**Protein content of drug-sensitive human RKO colorectal cancer cells (rows 1–559 of 7277)**

RKO is a human colorectal carcinoma cell line. Here the parental, drug-sensitive cells were lysed whole and their proteins measured with tandem mass tag labelling. They serve as the untreated baseline for cells later made resistant to 5-fluorouracil.

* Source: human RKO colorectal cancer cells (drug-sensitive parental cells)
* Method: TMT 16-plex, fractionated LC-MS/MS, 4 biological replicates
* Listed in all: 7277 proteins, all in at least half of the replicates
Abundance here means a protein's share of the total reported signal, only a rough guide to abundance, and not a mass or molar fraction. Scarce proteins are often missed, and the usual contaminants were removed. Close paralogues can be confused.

* HSP90AB1 [P08238]; 1.2%
* H2BC18 [Q5QNW6]; 0.96%
* ENO1 [P06733]; 0.94%
* H4C1 [P62805]; 0.83%
* HSPD1 [P10809]; 0.78%
* HSPA5 [P11021]; 0.77%
* GAPDH [P04406]; 0.76%
* EEF1A1 [P68104]; 0.73%
* HSPA8 [P11142]; 0.72%
* MYH9 [P35579]; 0.61%
* HSPA9 [P38646]; 0.58%
* HSP90AA1 [P07900]; 0.53%
* EEF2 [P13639]; 0.52%
* PKM [P14618]; 0.52%
* NCL [P19338]; 0.52%
* H2AX [P16104]; 0.51%
* HSP90B1 [P14625]; 0.42%
* PDIA3 [P30101]; 0.41%
* FLNA [P21333]; 0.4%
* TUBB [P07437]; 0.39%
* H1-3 [P16402]; 0.38%
* ALDOA [P04075]; 0.37%
* HNRNPU [Q00839]; 0.36%
* PGK1 [P00558]; 0.36%
* HNRNPM [P52272]; 0.35%
* AHNAK [Q09666]; 0.33%
* FLNB [O75369]; 0.33%
* H3C15 [Q71DI3]; 0.32%
* ATP5F1A [P25705]; 0.32%
* HSPA1A [P0DMV8]; 0.31%
* EPRS1 [P07814]; 0.3%
* NPM1 [P06748]; 0.3%
* STIP1 [P31948]; 0.29%
* HNRNPA2B1 [P22626]; 0.29%
* DYNC1H1 [Q14204]; 0.29%
* PPIB [P23284]; 0.29%
* EIF4A1 [P60842]; 0.28%
* RPL8 [P62917]; 0.28%
* UBA1 [P22314]; 0.27%
* RPL13 [P26373]; 0.27%
* GPI [P06744]; 0.27%
* LDHB [P07195]; 0.26%
* HNRNPD [Q14103]; 0.26%
* RPS27A [P62979]; 0.26%
* CCT5 [P48643]; 0.25%
* ANXA2 [P07355]; 0.25%
* HSPA4 [P34932]; 0.25%
* RPL7A [P62424]; 0.25%
* PFN1 [P07737]; 0.24%
* SSB [P05455]; 0.24%
* PPIA [P62937]; 0.24%
* XRCC6 [P12956]; 0.24%
* HNRNPK [P61978]; 0.24%
* CLTC [Q00610]; 0.24%
* ANXA5 [P08758]; 0.24%
* FASN [P49327]; 0.23%
* HSPE1 [P61604]; 0.23%
* NME2 [P22392]; 0.22%
* RPL4 [P36578]; 0.22%
* TUBA1C [Q9BQE3]; 0.22%
* CFL1 [P23528]; 0.22%
* PRKDC [P78527]; 0.22%
* CANX [P27824]; 0.22%
* HNRNPA1 [P09651]; 0.22%
* LRPPRC [P42704]; 0.22%
* HNRNPC [P07910]; 0.21%
* PABPC1 [P11940]; 0.21%
* PRDX1 [Q06830]; 0.21%
* RPS3A [P61247]; 0.21%
* RPL5 [P46777]; 0.21%
* NUDC [Q9Y266]; 0.21%
* RPL3 [P39023]; 0.21%
* TOP1 [P11387]; 0.2%
* RPS4X [P62701]; 0.2%
* RPS2 [P15880]; 0.2%
* TLN1 [Q9Y490]; 0.2%
* LMNA [P02545]; 0.2%
* RPL10A [P62906]; 0.2%
* HNRNPA3 [P51991]; 0.2%
* PLEC [Q15149]; 0.2%
* EIF3A [Q14152]; 0.2%
* P4HB [P07237]; 0.2%
* TUFM [P49411]; 0.19%
* RPS11 [P62280]; 0.19%
* RPS6 [P62753]; 0.19%
* RRBP1 [Q9P2E9]; 0.19%
* CACYBP [Q9HB71]; 0.19%
* RPS9 [P46781]; 0.19%
* RPL6 [Q02878]; 0.19%
* RBMX [P38159]; 0.18%
* TPI1 [P60174]; 0.18%
* XRCC5 [P13010]; 0.18%
* SFPQ [P23246]; 0.17%
* TRIM28 [Q13263]; 0.17%
* RPL9 [P32969]; 0.17%
* EIF5A [P63241]; 0.17%
* RPL28 [P46779]; 0.17%
* SHMT2 [P34897]; 0.17%
* TKT [P29401]; 0.17%
* VCP [P55072]; 0.17%
* ACTN4 [O43707]; 0.17%
* RSL1D1 [O76021]; 0.16%
* CALR [P27797]; 0.16%
* MTHFD1 [P11586]; 0.16%
* EEF1G [P26641]; 0.16%
* PCBP1 [Q15365]; 0.15%
* DDX5 [P17844]; 0.15%
* ACLY [P53396]; 0.15%
* LCP1 [P13796]; 0.15%
* DHX9 [Q08211]; 0.15%
* RPL7 [P18124]; 0.15%
* TCP1 [P17987]; 0.15%
* KHSRP [Q92945]; 0.15%
* PA2G4 [Q9UQ80]; 0.15%
* GDI2 [P50395]; 0.14%
* SPTAN1 [Q13813]; 0.14%
* SND1 [Q7KZF4]; 0.14%
* CCT3 [P49368]; 0.14%
* CCT2 [P78371]; 0.14%
* RPS18 [P62269]; 0.14%
* FABP5 [Q01469]; 0.14%
* LDHA [P00338]; 0.14%
* MDH1 [P40925]; 0.14%
* YWHAZ [P63104]; 0.14%
* ATP5F1B [P06576]; 0.14%
* RPL21 [P46778]; 0.14%
* CCT4 [P50991]; 0.14%
* CCT8 [P50990]; 0.14%
* RPL23 [P62829]; 0.14%
* ATP2A2 [P16615]; 0.14%
* RPS13 [P62277]; 0.14%
* CLIC1 [O00299]; 0.14%
* RPS19 [P39019]; 0.13%
* ALDH18A1 [P54886]; 0.13%
* TXN [P10599]; 0.13%
* RAN [P62826]; 0.13%
* PDIA4 [P13667]; 0.13%
* IMMT [Q16891]; 0.13%
* CORO1C [Q9ULV4]; 0.13%
* TALDO1 [P37837]; 0.13%
* MDH2 [P40926]; 0.13%
* PGD [P52209]; 0.13%
* RPS8 [P62241]; 0.13%
* PRDX2 [P32119]; 0.13%
* PARP1 [P09874]; 0.13%
* RPN1 [P04843]; 0.13%
* LMNB1 [P20700]; 0.13%
* PHB1 [P35232]; 0.13%
* RPL15 [P61313]; 0.13%
* SLC25A5 [P05141]; 0.13%
* PSMD2 [Q13200]; 0.13%
* CCT7 [Q99832]; 0.12%
* HNRNPL [P14866]; 0.12%
* HNRNPH1 [P31943]; 0.12%
* ILF3 [Q12906]; 0.12%
* SUPT16H [Q9Y5B9]; 0.12%
* CAND1 [Q86VP6]; 0.12%
* PRPF8 [Q6P2Q9]; 0.12%
* YARS1 [P54577]; 0.12%
* NASP [P49321]; 0.12%
* GSTO1 [P78417]; 0.12%
* H1-2 [P16403]; 0.12%
* HK1 [P19367]; 0.12%
* AHCY [P23526]; 0.12%
* ACTN1 [P12814]; 0.12%
* PCNA [P12004]; 0.11%
* LMNB2 [Q03252]; 0.11%
* PTBP1 [P26599]; 0.11%
* KHDRBS1 [Q07666]; 0.11%
* HNRNPDL [O14979]; 0.11%
* TARS1 [P26639]; 0.11%
* SYNCRIP [O60506]; 0.11%
* TPR [P12270]; 0.11%
* EIF4G1 [Q04637]; 0.11%
* EZR [P15311]; 0.11%
* FKBP4 [Q02790]; 0.11%
* SPTBN1 [Q01082]; 0.11%
* RPLP0 [P05388]; 0.11%
* RPL37 [P61927]; 0.11%
* IARS1 [P41252]; 0.11%
* RPS3 [P23396]; 0.11%
* UAP1 [Q16222]; 0.1%
* HADHA [P40939]; 0.1%
* RPL24 [P83731]; 0.1%
* PDIA6 [Q15084]; 0.1%
* PHB2 [Q99623]; 0.1%
* GCN1 [Q92616]; 0.1%
* RPS5 [P46782]; 0.1%
* TRAP1 [Q12931]; 0.1%
* SLC25A3 [Q00325]; 0.1%
* DDX21 [Q9NR30]; 0.1%
* DHX15 [O43143]; 0.1%
* ATIC [P31939]; 0.1%
* LARS1 [Q9P2J5]; 0.1%
* RPL34 [P49207]; 0.1%
* PGAM1 [P18669]; 0.099%
* RPL26 [P61254]; 0.099%
* PAICS [P22234]; 0.099%
* AARS1 [P49588]; 0.099%
* RACK1 [P63244]; 0.099%
* SNRNP200 [O75643]; 0.099%
* HSPA4L [O95757]; 0.098%
* RPL32 [P62910]; 0.098%
* GARS1 [P41250]; 0.098%
* HSPB1 [P04792]; 0.097%
* KPNB1 [Q14974]; 0.095%
* VDAC1 [P21796]; 0.095%
* ADAR [P55265]; 0.093%
* CAP1 [Q01518]; 0.093%
* MATR3 [P43243]; 0.092%
* RPL31 [P62899]; 0.092%
* PRDX6 [P30041]; 0.091%
* SF3B2 [Q13435]; 0.091%
* NONO [Q15233]; 0.09%
* RPL35A [P18077]; 0.09%
* LRRC59 [Q96AG4]; 0.09%
* KIF5B [P33176]; 0.089%
* GSPT1 [P15170]; 0.089%
* RPL17 [P18621]; 0.087%
* ASNS [P08243]; 0.087%
* RPS14 [P62263]; 0.087%
* BCAP31 [P51572]; 0.087%
* PARK7 [Q99497]; 0.087%
* SMARCA5 [O60264]; 0.087%
* BTF3 [P20290]; 0.087%
* TOMM34 [Q15785]; 0.086%
* RPL18 [Q07020]; 0.086%
* SERPINH1 [P50454]; 0.086%
* RUVBL2 [Q9Y230]; 0.086%
* HNRNPF [P52597]; 0.085%
* THRAP3 [Q9Y2W1]; 0.085%
* ATAD3A [Q9NVI7]; 0.085%
* RPL10 [P27635]; 0.085%
* COPA [P53621]; 0.085%
* CS [O75390]; 0.085%
* GOT2 [P00505]; 0.084%
* FH [P07954]; 0.084%
* MIF [P14174]; 0.084%
* EIF3C [Q99613]; 0.083%
* CHD4 [Q14839]; 0.083%
* ITGB1 [P05556]; 0.083%
* MAP4 [P27816]; 0.083%
* MARS1 [P56192]; 0.082%
* WARS1 [P23381]; 0.082%
* NUMA1 [Q14980]; 0.082%
* IMPDH2 [P12268]; 0.082%
* ADH5 [P11766]; 0.082%
* DDX3X [O00571]; 0.082%
* KTN1 [Q86UP2]; 0.082%
* RPS20 [P60866]; 0.082%
* DLD [P09622]; 0.08%
* PABPC4 [Q13310]; 0.08%
* MCM7 [P33993]; 0.08%
* RPL11 [P62913]; 0.08%
* FEN1 [P39748]; 0.079%
* SRSF3 [P84103]; 0.079%
* RPL12 [P30050]; 0.078%
* PPM1G [O15355]; 0.078%
* LONP1 [P36776]; 0.077%
* MTDH [Q86UE4]; 0.077%
* HYOU1 [Q9Y4L1]; 0.076%
* RPL23A [P62750]; 0.075%
* RANBP2 [P49792]; 0.075%
* ACTR2 [P61160]; 0.075%
* TFRC [P02786]; 0.074%
* STRAP [Q9Y3F4]; 0.074%
* FSCN1 [Q16658]; 0.074%
* RPL13A [P40429]; 0.074%
* CSE1L [P55060]; 0.074%
* HNRNPA0 [Q13151]; 0.073%
* HMGB1 [P09429]; 0.073%
* NOP58 [Q9Y2X3]; 0.073%
* RPL35 [P42766]; 0.073%
* RAB1A [P62820]; 0.073%
* EFTUD2 [Q15029]; 0.073%
* ATXN2L [Q8WWM7]; 0.073%
* CTTN [Q14247]; 0.072%
* SF3B3 [Q15393]; 0.072%
* HNRNPAB [Q99729]; 0.072%
* HDLBP [Q00341]; 0.072%
* DDX46 [Q7L014]; 0.072%
* DDX39B [Q13838]; 0.072%
* MCM5 [P33992]; 0.071%
* RPL18A [Q02543]; 0.071%
* GMPS [P49915]; 0.071%
* PSMA1 [P25786]; 0.071%
* SRP14 [P37108]; 0.071%
* ECHS1 [P30084]; 0.071%
* DDB1 [Q16531]; 0.071%
* RPL19 [P84098]; 0.07%
* ANXA6 [P08133]; 0.07%
* DARS1 [P14868]; 0.07%
* CCT6A [P40227]; 0.07%
* RALY [Q9UKM9]; 0.07%
* IQGAP1 [P46940]; 0.07%
* CSDE1 [O75534]; 0.07%
* ACTR3 [P61158]; 0.069%
* GART [P22102]; 0.069%
* MT2A [P02795]; 0.069%
* LTA4H [P09960]; 0.069%
* FUBP3 [Q96I24]; 0.069%
* YWHAQ [P27348]; 0.069%
* RBM14 [Q96PK6]; 0.069%
* MAT2A [P31153]; 0.069%
* API5 [Q9BZZ5]; 0.068%
* RPL22L1 [Q6P5R6]; 0.068%
* RPS7 [P62081]; 0.068%
* TCOF1 [Q13428]; 0.068%
* CDC37 [Q16543]; 0.068%
* UPP1 [Q16831]; 0.068%
* NSUN2 [Q08J23]; 0.067%
* TAF15 [Q92804]; 0.067%
* PSIP1 [O75475]; 0.067%
* RPS10 [P46783]; 0.066%
* SRSF2 [Q01130]; 0.066%
* ILF2 [Q12905]; 0.066%
* APEX1 [P27695]; 0.066%
* EIF4B [P23588]; 0.066%
* TLN2 [Q9Y4G6]; 0.066%
* MCM4 [P33991]; 0.065%
* DNAJA1 [P31689]; 0.065%
* RPS21 [P63220]; 0.065%
* IFI16 [Q16666]; 0.065%
* PPID [Q08752]; 0.065%
* ATP1A1 [P05023]; 0.065%
* H2AC7 [P20671]; 0.065%
* PSAT1 [Q9Y617]; 0.065%
* RPL27A [P46776]; 0.065%
* ACTG2 [P63267]; 0.065%
* HMGB2 [P26583]; 0.065%
* PSMA7 [O14818]; 0.065%
* G3BP1 [Q13283]; 0.065%
* MCM6 [Q14566]; 0.064%
* GLUD1 [P00367]; 0.064%
* EIF4A3 [P38919]; 0.064%
* MCM3 [P25205]; 0.064%
* PSMC6 [P62333]; 0.064%
* SMC2 [O95347]; 0.064%
* EDF1 [O60869]; 0.064%
* SEPTIN7 [Q16181]; 0.063%
* MKI67 [P46013]; 0.063%
* XPO1 [O14980]; 0.063%
* ARHGDIA [P52565]; 0.063%
* PLIN3 [O60664]; 0.063%
* U2AF2 [P26368]; 0.062%
* VARS1 [P26640]; 0.062%
* HADHB [P55084]; 0.062%
* HNRNPUL2 [Q1KMD3]; 0.062%
* PPA1 [Q15181]; 0.062%
* TOP2B [Q02880]; 0.062%
* VDAC2 [P45880]; 0.062%
* WDR1 [O75083]; 0.062%
* VCL [P18206]; 0.062%
* DDX1 [Q92499]; 0.062%
* DSTN [P60981]; 0.061%
* MACROH2A1 [O75367]; 0.061%
* PSMA4 [P25789]; 0.061%
* PPP2R1A [P30153]; 0.061%
* VASP [P50552]; 0.061%
* PEBP1 [P30086]; 0.061%
* EIF3B [P55884]; 0.061%
* RPL14 [P50914]; 0.061%
* EEF1B2 [P24534]; 0.061%
* BCLAF1 [Q9NYF8]; 0.061%
* SMC1A [Q14683]; 0.061%
* CHCHD3 [Q9NX63]; 0.06%
* PFAS [O15067]; 0.06%
* RARS1 [P54136]; 0.06%
* CCAR2 [Q8N163]; 0.06%
* RPSA [P08865]; 0.06%
* ECPAS [Q5VYK3]; 0.059%
* PFKP [Q01813]; 0.059%
* PRPF6 [O94906]; 0.059%
* TXNRD1 [Q16881]; 0.059%
* TFAM [Q00059]; 0.059%
* PSMC1 [P62191]; 0.059%
* LGALS1 [P09382]; 0.059%
* OLA1 [Q9NTK5]; 0.059%
* ERP29 [P30040]; 0.058%
* PSMC2 [P35998]; 0.058%
* NUDT21 [O43809]; 0.058%
* CAD [P27708]; 0.057%
* NAA15 [Q9BXJ9]; 0.057%
* DNAJB1 [P25685]; 0.057%
* EEA1 [Q15075]; 0.057%
* CAPZB [P47756]; 0.057%
* H2BC20P [Q6DN03]; 0.057%
* SARS1 [P49591]; 0.057%
* FUBP1 [Q96AE4]; 0.057%
* OAT [P04181]; 0.057%
* RTCB [Q9Y3I0]; 0.056%
* SRSF6 [Q13247]; 0.056%
* USP14 [P54578]; 0.056%
* RPS15A [P62244]; 0.056%
* COPB2 [P35606]; 0.056%
* EIF2S3 [P41091]; 0.055%
* FUS [P35637]; 0.055%
* PSMD12 [O00232]; 0.055%
* SSRP1 [Q08945]; 0.055%
* RAB7A [P51149]; 0.055%
* XRN2 [Q9H0D6]; 0.055%
* AHSA1 [O95433]; 0.055%
* CNDP2 [Q96KP4]; 0.055%
* EIF3D [O15371]; 0.055%
* RBM39 [Q14498]; 0.054%
* GSTP1 [P09211]; 0.054%
* RBBP4 [Q09028]; 0.054%
* PSMD11 [O00231]; 0.054%
* NOP2 [P46087]; 0.054%
* PPIF [P30405]; 0.054%
* SF3B1 [O75533]; 0.054%
* PDCD11 [Q14690]; 0.054%
* USP5 [P45974]; 0.054%
* GSR [P00390]; 0.054%
* TUBB4B [P68371]; 0.054%
* YWHAE [P62258]; 0.054%
* SEPTIN2 [Q15019]; 0.053%
* RPL22 [P35268]; 0.053%
* NAMPT [P43490]; 0.053%
* SRSF1 [Q07955]; 0.053%
* RPL30 [P62888]; 0.052%
* RPL36 [Q9Y3U8]; 0.052%
* CAPZA1 [P52907]; 0.052%
* DEK [P35659]; 0.052%
* RAB1B [Q9H0U4]; 0.052%
* SNU13 [P55769]; 0.052%
* LAP3 [P28838]; 0.051%
* AKR1A1 [P14550]; 0.051%
* HDGF [P51858]; 0.051%
* SSBP1 [Q04837]; 0.051%
* MAPRE1 [Q15691]; 0.051%
* NOLC1 [Q14978]; 0.05%
* EIF3H [O15372]; 0.05%
* MACF1 [Q9UPN3]; 0.05%
* KARS1 [Q15046]; 0.05%
* GSS [P48637]; 0.05%
* PDCD6IP [Q8WUM4]; 0.05%
* HARS1 [P12081]; 0.05%
* RPS27 [P42677]; 0.05%
* PTGES3 [Q15185]; 0.05%
* ABCE1 [P61221]; 0.049%
* SNRPA [P09012]; 0.049%
* MTA2 [O94776]; 0.049%
* ACIN1 [Q9UKV3]; 0.049%
* RPS16 [P62249]; 0.049%
* SMC3 [Q9UQE7]; 0.049%
* H3-7 [Q5TEC6]; 0.049%
* FBL [P22087]; 0.049%
* TPD52L2 [O43399]; 0.049%
* SMC4 [Q9NTJ3]; 0.049%
* NOP56 [O00567]; 0.048%
* ACAT1 [P24752]; 0.048%
* ZYX [Q15942]; 0.048%
* NPEPPS [P55786]; 0.048%
* RPS28 [P62857]; 0.048%
* ARCN1 [P48444]; 0.048%
* UQCRC2 [P22695]; 0.048%
* ETFB [P38117]; 0.048%
* EPB41L2 [O43491]; 0.048%
* NME1 [P15531]; 0.048%
* RPL38 [P63173]; 0.048%
* RHOA [P61586]; 0.048%
* ABCF2 [Q9UG63]; 0.047%
* RPS23 [P62266]; 0.047%
* ALDH9A1 [P49189]; 0.047%
* YBX1 [P67809]; 0.047%
* MYBBP1A [Q9BQG0]; 0.047%
* BUB3 [O43684]; 0.047%
* TMPO [P42166]; 0.047%
* DCTN1 [Q14203]; 0.047%
* SRRT [Q9BXP5]; 0.047%
* NAT10 [Q9H0A0]; 0.047%
* ACADM [P11310]; 0.047%
* EIF2S2 [P20042]; 0.046%
* PNP [P00491]; 0.046%
* RECQL [P46063]; 0.046%
* FARSB [Q9NSD9]; 0.046%
* CPNE3 [O75131]; 0.046%
* PSMA6 [P60900]; 0.046%
* PSMD4 [P55036]; 0.045%
* ALDH1B1 [P30837]; 0.045%
* H1-10 [Q92522]; 0.045%
* PSMD1 [Q99460]; 0.045%
* TPT1 [P13693]; 0.045%
* TCEA1 [P23193]; 0.045%
* KRR1 [Q13601]; 0.045%
* TXNDC5 [Q8NBS9]; 0.045%
* FHL2 [Q14192]; 0.044%
* SNRPA1 [P09661]; 0.044%
* SCP2 [P22307]; 0.044%
* FAM120A [Q9NZB2]; 0.044%
* DNM1L [O00429]; 0.044%
* SAFB [Q15424]; 0.044%
* LETM1 [O95202]; 0.044%
* GTPBP4 [Q9BZE4]; 0.044%
* DDX18 [Q9NVP1]; 0.044%
* GANAB [Q14697]; 0.044%
* PMPCA [Q10713]; 0.044%
* ACAA2 [P42765]; 0.043%
* DNMT1 [P26358]; 0.043%
* LASP1 [Q14847]; 0.043%
* ITPR3 [Q14573]; 0.043%
* ALDH2 [P05091]; 0.043%
* DECR1 [Q16698]; 0.043%
* IDH1 [O75874]; 0.043%
* EEF1D [P29692]; 0.043%
* ATP5PO [P48047]; 0.043%
* MTAP [Q13126]; 0.042%
* SUB1 [P53999]; 0.042%
* SF3A1 [Q15459]; 0.042%
* RPS24 [P62847]; 0.042%
* PRMT1 [Q99873]; 0.042%
* AIFM1 [O95831]; 0.042%
* RANGAP1 [P46060]; 0.042%
* VDAC3 [Q9Y277]; 0.042%
* GTF2I [P78347]; 0.042%
* GPD2 [P43304]; 0.042%
* DDX17 [Q92841]; 0.041%
* PDHA1 [P08559]; 0.041%
* TPM4 [P67936]; 0.041%
* ATP5F1C [P36542]; 0.041%
* NARS1 [O43776]; 0.041%
* RCC2 [Q9P258]; 0.041%
* CNBP [P62633]; 0.041%
* HSD17B4 [P51659]; 0.041%
* H2AZ1 [P0C0S5]; 0.041%
* PSMC5 [P62195]; 0.041%
* PSPC1 [Q8WXF1]; 0.041%
* CLUH [O75153]; 0.041%
* PRKCSH [P14314]; 0.04%
* CAPN1 [P07384]; 0.04%
* EIF5 [P55010]; 0.04%
* PRPF19 [Q9UMS4]; 0.04%
* PSME1 [Q06323]; 0.04%
* CAPRIN1 [Q14444]; 0.04%
* EIF3G [O75821]; 0.04%
* CCDC124 [Q96CT7]; 0.04%
* SERBP1 [Q8NC51]; 0.04%
* LUC7L2 [Q9Y383]; 0.04%
* SNRPB [P14678]; 0.04%
* SLC3A2 [P08195]; 0.04%
* CBR1 [P16152]; 0.039%
* GNPDA1 [P46926]; 0.039%
* ZC3H15 [Q8WU90]; 0.039%
* HNRNPUL1 [Q9BUJ2]; 0.039%
* UBR4 [Q5T4S7]; 0.039%
* RPA1 [P27694]; 0.039%
* OXCT1 [P55809]; 0.039%
* DNAJC8 [O75937]; 0.039%
* NUP93 [Q8N1F7]; 0.039%
* CBX3 [Q13185]; 0.039%
* PSMA3 [P25788]; 0.039%
* ANP32B [Q92688]; 0.039%
* PYGB [P11216]; 0.039%
* LYAR [Q9NX58]; 0.039%
* SCRIB [Q14160]; 0.039%
* HNRNPR [O43390]; 0.038%
* RBM28 [Q9NW13]; 0.038%
* HLA-A [P04439]; 0.038%

The most abundant proteins are those typical of a fast-growing cultured cell line: cytosolic and organellar chaperones (HSP90AB1, HSPD1, HSPA5, HSPA8), glycolytic enzymes (ENO1, GAPDH, PKM, ALDOA), translation factors and core histones.